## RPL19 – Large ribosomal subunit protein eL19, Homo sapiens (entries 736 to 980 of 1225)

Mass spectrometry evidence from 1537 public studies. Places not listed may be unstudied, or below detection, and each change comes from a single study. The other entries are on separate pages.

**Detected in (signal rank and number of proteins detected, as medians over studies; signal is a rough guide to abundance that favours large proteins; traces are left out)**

* DKFZ-BT66 cells  #1500 of 5700 (1 study)
* H292 cells  #800 of 1700 (1 study)
* nasal mucosa  #1200 of 4000 (1 study)
* skeletal muscle fibers  #980 of 2400 (3 studies, 790 to 1500)
* paraganglioma  #1200 of 3500 (1 study)
* right atrial appendage  #1200 of 3900 (1 study)
* glioblastoma tumor  #1100 of 3100 (1 study)
* sputum  #880 of 1900 (2 studies, 780 to 980)
* prostate tumor xenograft  #770 of 1500 (1 study)
* iPSC-derived neural stem cells (Homo sapiens with Zika virus)  #770 of 1500 (1 study)
* visceral adipose tissue  #970 of 2400 (2 studies, 900 to 1000)
* MDA-MB-436 cells  #820 of 1600 (1 study)
* SiHa cells  #770 of 1400 (1 study)
* white matter  #1200 of 3600 (3 studies, 1000 to 2600)
* medulla oblongata  #1100 of 2900 (1 study)
* LN-229 cells  #940 of 2000 (2 studies, 650 to 1200)
* meningioma  #980 of 2100 (1 study)
* parietal cortex  #1300 of 3700 (1 study)
* cerebellum  #1300 of 3700 (4 studies, 330 to 2100)
* T2 cells  #1500 of 4700 (1 study)
* metastatic tumor  #980 of 2100 (1 study)
* acute myeloid leukemia cells  #1400 of 4300 (1 study)
* temporal cortex  #1500 of 4800 (2 studies)
* entorhinal cortex  #1500 of 4800 (1 study)
* frontal cortex  #1300 of 3700 (3 studies, 600 to 2200)
* kidney tubules  #1600 of 5000 (1 study)
* organotypic epidermis  #1800 of 6700 (1 study)
* macrophages  #1300 of 3600 (2 studies, 850 to 1800)
* tear fluid and conjunctival cells  #740 of 1100 (1 study)
* tubulointerstitium  #800 of 1300 (1 study)
* UPMM3 cells  #1300 of 3200 (1 study)
* iPSC-derived neural cells  #2100 of 8300 (1 study)
* meninges  #1200 of 2800 (2 studies, 760 to 1600)
* A549-hACE2 cells (Homo sapiens with Severe acute respiratory syndrome coronavirus 2)  #1900 of 6700 (1 study)
* A549-hACE2 cells  #1900 of 6700 (1 study)
* stem cell-derived cerebral organoids  #1700 of 5600 (1 study)
* Hs68 cells  #770 of 1200 (1 study)
* femoral artery  #1400 of 3600 (1 study)
* jejunal mucosa  #1800 of 6400 (1 study)
* HFE145 cells  #1100 of 2400 (1 study)
* iPSC-derived midbrain dopaminergic neurons  #1900 of 6800 (2 studies, 350 to 3400)
* RERF-LC-KJ cells  #1300 of 3300 (1 study)
* hepatic progenitor cells  #1400 of 3400 (1 study)
* prefrontal cortex  #2200 of 8500 (1 study)
* PeTa cells  #1400 of 3700 (1 study)
* monocytes (Homo sapiens with Zika virus)  #1300 of 2800 (1 study)
* testis  #1500 of 3900 (2 studies, 1300 to 1700)
* blood neutrophils  #1500 of 3800 (7 studies, 640 to 2400)
* pancreatic tumor  #1700 of 5100 (4 studies, 920 to 1800)
* alveoli  #910 of 1400 (1 study)
* tear fluid  #1300 of 3000 (5 studies, 770 to 1400)
* kidney  #1500 of 3600 (6 studies, 800 to 2400)
* sensorimotor cortex  #1400 of 3200 (1 study)
* decidua  #1100 of 1900 (1 study)
* soleus muscle  #1700 of 4700 (2 studies, 1000 to 2300)
* iPS cells  #1500 of 3800 (4 studies, 230 to 1600)
* skin mast cells  #1300 of 2900 (1 study)
* premotor cortex  #1500 of 3700 (1 study)
* temporal lobe  #1500 of 3800 (1 study)
* glomerulus  #1100 of 1900 (3 studies, 960 to 1900)
* lymphoblastoid cells  #1500 of 3600 (2 studies, 1400 to 1700)
* neutrophils  #1700 of 4100 (2 studies, 1200 to 2100)
* occipital cortex  #1600 of 3800 (1 study)
* dorsolateral prefrontal cortex  #1400 of 2800 (1 study)
* fibroblasts (Homo sapiens with Murine respirovirus)  #2200 of 7300 (1 study)
* medulloblastoma  #2300 of 7700 (2 studies, 1100 to 3600)
* adipocytes  #1600 of 3700 (2 studies)
* MKN45 cells  #1300 of 2400 (1 study)
* middle temporal gyrus  #1500 of 3200 (1 study)
* iPSC-derived retinal pigment epithelium  #2400 of 7600 (1 study)
* NUGC-4 cells  #1300 of 2300 (1 study)
* hippocampus  #1800 of 4200 (3 studies, 680 to 2300)
* ABC-1 cells  #1600 of 3300 (1 study)
* UPMM2 cells  #1500 of 3000 (1 study)
* Tig120 fibroblasts  #1700 of 3500 (1 study)
* iPSC-derived cardiomyocyte differentiation culture  #1900 of 4400 (1 study)
* pancreatic tumor stroma  #1200 of 1900 (1 study)
* HFFF-TERT fibroblasts (Homo sapiens with human cytomegalovirus)  #2200 of 5800 (1 study)
* motor cortex  #1700 of 3000 (1 study)
* 1411H cells  #1400 of 2100 (1 study)
* peripheral blood mononuclear cells  #2400 of 5900 (5 studies, 140 to 2500)
* substantia nigra  #2200 of 5000 (2 studies, 2100 to 2200)
* adipose tissue mast cells  #1800 of 3000 (1 study)
* JJN-3 cells  #3100 of 8400 (1 study)
* iPSC-derived podocytes  #2000 of 3400 (1 study)
* SGBS preadipocytes  #1800 of 2600 (1 study)
* hepatocyte-like cells  #2000 of 3300 (1 study)
* cultured breast cell line  #3000 of 6900 (1 study)
* NCI-H929 cells  #3400 of 8500 (1 study)
* blood  #2200 of 3400 (1 study)
* kidney tubulointerstitium  #3100 of 6800 (1 study)
* IMR-32 cells  #2100 of 3200 (1 study)
* cervical squamous cell carcinoma cells  #3100 of 6300 (1 study)
* dentate gyrus  #2800 of 4900 (1 study)

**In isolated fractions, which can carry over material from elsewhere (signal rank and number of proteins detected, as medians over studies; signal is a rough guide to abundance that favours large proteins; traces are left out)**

* HEK293 cells, polysome fractions 11-20  #2 of 2300 (1 study)
* HEK293T cells, microsomes  #9 of 6400 (1 study)
* NGP cells, plasma membrane  #14 of 5500 (1 study)
* HEK293 cells, polysome fractions 9-10  #14 of 2900 (1 study)
* Huh7 cells, polysomes (Homo sapiens with Dengue virus)  #11 of 880 (1 study)
* Huh7 cells, polysomes (Homo sapiens with Zika virus)  #20 of 960 (1 study)
* HL-60 cells, nucleus  #34 of 1900 (1 study)
* NLF cells, plasma membrane  #59 of 4300 (1 study)
* Kelly cells, plasma membrane  #58 of 3400 (1 study)
* MM.1S cells, cell surface  #56 of 2900 (1 study)
* HEK293F cells, microsomes  #62 of 3500 (1 study)
* Huh7 cells, polysomes  #34 of 990 (1 study)
* HEK293F cells, cytoplasm  #91 of 5700 (1 study)
* HEK293F cells, sucrose cushion pellet  #62 of 2000 (1 study)
* HEK293 cells, exported nanoparticle-condensate complexes  #70 of 2500 (1 study)
* endometrial tumor, extracellular vesicles  #43 of 900 (1 study)
* BEAS-2B cells, cytoplasm  #90 of 3800 (1 study)
* U-87 MG cells, histones  #28 of 320 (1 study)
* Huh7 cells, polysomes (Homo sapiens with Poliovirus)  #50 of 990 (1 study)
* BEAS-2B cells, nucleus  #98 of 3600 (1 study)
* SH-SY5Y cells, plasma membrane  #120 of 4600 (1 study)
* virions (Zaire ebolavirus with Homo sapiens)  #100 of 3300 (1 study)
* H1299 cells, nuclear inclusions  #100 of 3300 (1 study)
* foreskin fibroblasts, cytoplasm  #140 of 5900 (1 study)
* rhabdomyosarcoma cells, membranes  #120 of 4500 (1 study)
* ARH-77 cells, cell surface  #95 of 2500 (1 study)
* HEK293 cells, Sarkosyl-soluble fraction  #110 of 3300 (1 study)
* NB-EBC1 cells, plasma membrane  #140 of 5000 (1 study)
* Expi293F cells, ribosomes  #41 of 410 (1 study)
* SK-N-BE(2)-C cells, plasma membrane  #140 of 4900 (1 study)
* vascular smooth muscle cells, extracellular vesicles  #130 of 3900 (1 study)
* fibroblasts, ribosomes  #42 of 400 (1 study)
* K562 cells, mitochondria insoluble fraction  #120 of 2700 (1 study)
* IMR-5 cells, plasma membrane  #150 of 4500 (1 study)
* MIA PaCa-2 cells, membranes  #110 of 2300 (1 study)
* 16HBE14o- cells, microvesicles  #140 of 3800 (1 study)
* HEK293 cells, extracellular vesicles  #66 of 770 (1 study)
* MDA-MB-231 cells, nucleus  #160 of 4600 (1 study)
* mammary epithelial cells, ribosomes  #72 of 880 (1 study)
* HEK293F cells, nucleus  #180 of 5100 (1 study)
* myeloma plasma cells, cell surface  #120 of 2000 (1 study)
* U2OS cells, microtubule-enriched residue  #140 of 2800 (1 study)
* ARPE-19 cells, late endosomes  #130 of 2400 (1 study)
* foreskin fibroblasts, nucleus  #180 of 4500 (1 study)
* Huh7 cells, cytoplasm  #210 of 5700 (1 study)
* iPSC-derived cardiac fibroblast matrix, decellularized extracellular matrix  #210 of 5700 (1 study)
* L363 cells, cell surface  #150 of 3000 (1 study)
* neuroblastoma tumoroids, culture medium  #98 of 1200 (1 study)
* AMO-1 cells, cell surface  #140 of 2600 (3 studies, 46 to 220)
* EBV B lymphoblastoid cells, cell surface  #150 of 2700 (1 study)
* RS4;11 cells, cell surface  #150 of 2600 (1 study)
* ARPE-19 cells, early endosomes  #150 of 2600 (1 study)
* IGR37 cells, insoluble secretome fraction  #62 of 420 (1 study)
* 16HBE14o- cells, microvesicles (Homo sapiens with Mycobacteroides abscessus)  #200 of 4500 (1 study)
* NBL-S cells, plasma membrane  #210 of 4800 (1 study)
* lung, insoluble fraction  #110 of 1400 (1 study)
* myoblasts, membranes  #180 of 3000 (1 study)
* glioblastoma cells, mitochondria-associated membranes  #280 of 7500 (1 study)
* NCCIT cells, membranes  #190 of 3400 (1 study)
* neuroblastoma xenograft, plasma membrane  #220 of 4300 (1 study)
* HEK293 cells, nucleoplasm  #210 of 3700 (2 studies, 110 to 320)
* induced pluripotent stem cells, mitochondria-enriched membranes  #210 of 3300 (1 study)
* RPMI 8226 cells, cell surface  #200 of 2900 (2 studies, 100 to 300)
* K562 cells, mitochondria soluble fraction  #170 of 2200 (1 study)
* REH cells, cell surface  #180 of 2300 (1 study)
* BLaER1 cells, chromatin  #260 of 4800 (1 study)
* kidney organoids, cellular fraction  #240 of 4100 (1 study)
* TOM-1 cells, cell surface  #180 of 2300 (1 study)
* liver, microsomes  #240 of 3800 (1 study)
* KE-37 cells, centrosomes  #220 of 3000 (1 study)
* SUP-B15 cells, cell surface  #200 of 2300 (1 study)
* HEK293F cells, cytosol  #220 of 2900 (1 study)
* MDA-MB-231 cells, membranes  #270 of 4300 (1 study)
* endothelial cells, extracellular vesicles  #140 of 1100 (1 study)
* IMR-90 cells, insoluble fraction  #360 of 7300 (1 study)
* NCI-H358 tumoroids, extracellular matrix extract  #210 of 2500 (1 study)
* SEM cells, cell surface  #210 of 2400 (1 study)
* kidney organoids, extracellular matrix  #260 of 3500 (1 study)
* BV-173 cells, cell surface  #220 of 2500 (1 study)
* HCT116 cells, cytoplasm  #250 of 3200 (1 study)
* T128 cells, cell surface  #240 of 2800 (1 study)
* apoptotic bodies, extracellular vesicles  #220 of 2200 (1 study)
* fetal cortex cerebroids, soluble ECM fraction  #250 of 2800 (1 study)
* U2OS cells, nucleus  #230 of 2300 (2 studies, 190 to 260)
* SK-N-AS cells, plasma membrane  #310 of 4400 (1 study)
* trophectoderm stem cells, nanovesicles  #210 of 2100 (1 study)
* A549 cells, nucleus  #190 of 1500 (1 study)
* U2OS cells, chromatin  #290 of 3600 (2 studies, 240 to 330)
* HEK293T cells, extracellular vesicles  #230 of 2300 (4 studies, 110 to 360)
* PNT2 cells, membranes  #270 of 3000 (1 study)
* THP-1 macrophages, lipid droplets  #200 of 1600 (1 study)
* SK-OV-3 cells, extracellular vesicles  #180 of 1200 (1 study)
* MRC-5 cells, membranes  #270 of 2800 (1 study)
* umbilical vein endothelial cells, mitochondria (Homo sapiens with Acinetobacter baumannii)  #260 of 2600 (1 study)
* AGS cells, extracellular vesicles  #200 of 1400 (1 study)
* engineered vascular tissue, ECM-enriched extract (guanidine)  #470 of 7800 (1 study)
* fibroblasts, organelles  #430 of 6700 (1 study)
* MDA-MB-231 cells, extracellular vesicles  #240 of 1900 (3 studies, 160 to 420)
* KG-1a cells, SMA-resistant membranes  #280 of 2700 (1 study)
* SupT1 cells, virions (Homo sapiens with Human immunodeficiency virus 1)  #110 of 370 (1 study)
* SK-BR-3 cells, membranes  #270 of 2500 (1 study)
* fibroblasts, organelles (Homo sapiens with Murine respirovirus)  #460 of 6700 (1 study)
* MDA-MB-231 cells, cytosol  #370 of 4200 (1 study)
* SH-SY5Y cells, cell surface  #280 of 2300 (1 study)
* breast fibroblasts, extracellular vesicles  #250 of 1900 (1 study)
* HAP1 cells, mitochondria  #300 of 2700 (1 study)
* 16HBE14o- cells, extracellular vesicles  #170 of 830 (1 study)
* Jurkat cells, extracellular vesicles  #320 of 3100 (2 studies, 240 to 400)
* MOLM-13 cells, mitochondria  #270 of 2100 (1 study)
* HCT116 cells, membranes  #330 of 3100 (2 studies, 260 to 410)
* AGS cells, extracellular vesicles (Homo sapiens with Helicobacter pylori)  #240 of 1600 (1 study)
* RPE1 cells, DNA-protein cross-links  #280 of 2200 (1 study)
* liver, low-speed pellet  #360 of 3600 (1 study)
* coronary artery endothelial cells, nucleus  #210 of 1200 (1 study)
* HaCaT cells, culture medium  #220 of 1300 (1 study)
* breast cancer bone metastatic cells, Dact1 condensates  #210 of 1100 (1 study)
* KOPN-8 cells, cell surface  #300 of 2100 (1 study)
* BEL-1 cells, cell surface  #320 of 2300 (1 study)
* PANC-1 cells, cell surface  #260 of 1400 (1 study)
* SW480 cells, culture medium  #500 of 5100 (1 study)
* MCF-7 cells, extracellular vesicles  #340 of 2400 (2 studies, 79 to 600)
* HD-MB03 cells, nucleus  #330 of 2200 (1 study)
* activated naive B cells, cytoplasm  #170 of 560 (1 study)
* K562 cells, lysosomes  #430 of 3700 (1 study)
* RL95-2 cells, extracellular vesicles  #270 of 1400 (1 study)
* OMM2.5 cells, extracellular vesicles  #280 of 1600 (1 study)
* fibroblasts, mitochondria-enriched membranes  #400 of 3100 (1 study)
* liver, RIPA-insoluble fraction  #290 of 1600 (1 study)
* KM12L4a cells, culture medium  #410 of 2700 (1 study)
* Caco-2 cells, membranes  #400 of 2600 (1 study)
* AC16 cells, extracellular vesicles  #360 of 2000 (1 study)
* U937 cells, culture medium  #370 of 2100 (1 study)
* brain microvascular endothelial cells, extracellular vesicles  #320 of 1500 (1 study)
* HEK293 cells, mitochondria  #480 of 3400 (5 studies, 310 to 530)
* HCT116 cells, nucleus  #500 of 3500 (3 studies, 350 to 910)
* Huh7 cells, nucleus  #550 of 4200 (1 study)
* SU-DHL-5 cells, chromatin  #520 of 3400 (1 study)
* pancreatic cancer stem cells, culture medium  #330 of 1400 (1 study)
* RPE-1 cells, cell-derived extracellular matrix  #310 of 1200 (1 study)
* iPSC-derived astrocytes, extracellular vesicles (Homo sapiens with JC polyomavirus)  #540 of 3600 (1 study)
* monocyte-derived macrophages, culture medium  #280 of 930 (1 study)
* cingulate gyrus, sarkosyl-insoluble fraction  #300 of 1100 (1 study)
* K562 cells, extracellular vesicles  #380 of 1700 (2 studies, 96 to 670)
* KBM-7 cells, chromatin  #530 of 3200 (1 study)
* umbilical vein endothelial cells, mitochondria  #510 of 2900 (1 study)
* HEK293T cells, lysosomes  #500 of 2700 (1 study)
* colorectal cancer cell lines, culture medium  #610 of 4100 (1 study)
* HCT116 cells, mitochondria  #500 of 2700 (1 study)
* cerebral cortex, microvessels  #750 of 6100 (1 study)
* substantia nigra, neuromelanin granules  #410 of 1800 (1 study)
* MEG-01 cells, secretome  #470 of 2300 (1 study)